Dnajc28 – DnaJ homolog subfamily C member 28 in Mus musculus [Q8VCE1]

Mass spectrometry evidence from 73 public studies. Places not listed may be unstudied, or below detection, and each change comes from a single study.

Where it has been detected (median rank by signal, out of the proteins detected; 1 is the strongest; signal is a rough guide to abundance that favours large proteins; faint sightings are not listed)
quadriceps muscle	rank 500 of 3100 (1 study)
cardiomyocytes	rank 1500 of 5800 (2 studies, 890 to 2000)
heart left ventricle	rank 1600 of 4600 (4 studies, 1500 to 2500)
left ventricle	rank 1900 of 4900 (4 studies, 1700 to 2200)
right ventricle	rank 1900 of 4900 (3 studies, 1700 to 2000)
heart infarct border zone	rank 1700 of 2900 (1 study)
heart	rank 2100 of 4400 (23 studies, middle half 1600 to 2400)
left atrium	rank 2200 of 5300 (2 studies, 1800 to 2700)
primary neurons	rank 3100 of 9200 (1 study)
right atrium	rank 2500 of 5500 (2 studies, 1800 to 3100)
kidney tubules	rank 2900 of 6100 (2 studies, 2600 to 3200)
diaphragm	rank 3000 of 6100 (1 study)
liver	rank 3200 of 6500 (7 studies, 2100 to 6200)
brown adipose tissue	rank 3200 of 6000 (4 studies, 2100 to 3600)
retina	rank 3300 of 6300 (2 studies, 2100 to 4400)
splenic red pulp macrophages	rank 3700 of 6400 (1 study)
hepatocytes	rank 4100 of 7600 (3 studies, 2700 to 4600)
soleus muscle	rank 3500 of 5100 (2 studies, 3500 to 3600)
lung	rank 4000 of 6300 (1 study)
cerebral cortex	rank 4100 of 6300 (1 study)
astrocytes	rank 4200 of 6200 (1 study)
brain	rank 5300 of 9700 (2 studies, 4800 to 5800)
kidney	rank 5300 of 7900 (3 studies, 4300 to 5700)
subcutaneous adipose tissue	rank 5600 of 8700 (1 study)
visceral adipose tissue	rank 5700 of 8700 (1 study)
cortical neurons	rank 5700 of 8600 (1 study)

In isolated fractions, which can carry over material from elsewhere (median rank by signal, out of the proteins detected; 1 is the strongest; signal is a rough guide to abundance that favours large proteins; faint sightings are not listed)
heart, mitochondria	rank 380 of 2200 (2 studies, 290 to 460)
heart, membranes	rank 1100 of 4900 (1 study)
brown adipose tissue, mitochondria	rank 1100 of 4300 (1 study)

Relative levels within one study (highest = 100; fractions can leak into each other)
left ventricle 100, right ventricle 89, left atrium 48, right atrium 34
heart 100, skeletal muscle 43, stomach 31, kidney 24, down to gonadal adipose tissue 15

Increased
4 weeks vs 1 week of age — brain of C57BL/6J mice — 3× (n=9)
4 weeks vs 1 week of age — kidney of C57BL/6J mice — 1.6× (n=10)
sepsis-associated acute kidney injury vs sepsis without kidney injury, both 24 h after LPS — kidney of adult male C57BL/6 mice — 1.9× (n=6)
liver-specific Lonp1 knockout vs wild type — liver of mice — 1.9× (n=3)
treadmill exercise training vs sedentary, both on a high-fat diet — liver of mice — 1.5× (n=8)
32 °C vs 37 °C, both in 350 mOsm/l medium — quiescent primary lung fibroblasts from mice, grown to confluence in culture — 1.5× (n=2)
Ndufs4 knockout vs non-targeting control — allograft tumors of mouse melanoma cells grown in C57BL/6 mice — 1.6× (n=4)
cold (5 °C) vs thermoneutral (30 °C), 3 weeks — subcutaneous white adipose tissue of male C57BL/6J mice — 1.6× (n=5)

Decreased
wild-type C. rodentium-attached cells (6 dpi) vs uninfected — EpCAM+ colonic epithelial cells sorted from distal colon of C57BL/6 mice — 1.5× (n=3)
CRM12 C. rodentium-attached cells (6 dpi) vs uninfected — EpCAM+ colonic epithelial cells sorted from distal colon of C57BL/6 mice — 1.3× (n=3)
Ssbp1 knockout vs control — ultrapure mitochondria isolated from hearts of 17-week-old mice — 1.4× (n=5)
heterozygous Chchd10 mutant knock-in vs wild type — heart tissue of mice — 1.5× (n=4)
cardiac-specific Cox10 knockout vs wild type — heart of young mice — 1.6× (n=5)
Polrmt knockout vs control — Percoll-purified mitochondria from hearts of mice — 1.7× (n=9)
Tfam knockout vs control — Percoll-purified mitochondria from hearts of mice — 2.2× (n=2)
Mterf4 knockout vs control — Percoll-purified mitochondria from hearts of mice — 2.5× (n=4)
Lrpprc knockout vs control — Percoll-purified mitochondria from hearts of mice — 2.9× (n=3)
Barth syndrome model vs wild type, both given solvent — heart tissue of mice — 13× (n=3)
AAV wild-type Rbm20 vs PBS, in wild-type mice — hearts of mice — 1.4× (n=4)
CCl4 vs olive oil control — liver of male C57BL/6 mice — 1.3× (n=3)
24 h 2D culture of primary hepatocytes vs whole liver — primary hepatocytes isolated from liver of adult male C57BL/6NTac mice and 2D-cultured vs liver of adult male C57BL/6NTac mice — 1.9× (n=8)
Pkp2 conditional knockout vs control — right ventricle of mice — 1.7× (n=5)

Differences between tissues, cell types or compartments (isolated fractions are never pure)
left atrium vs left ventricle — heart tissue of mice — 2.1× lower (n=3)
right atrium vs right ventricle — heart tissue of mice — 2.7× lower (n=3)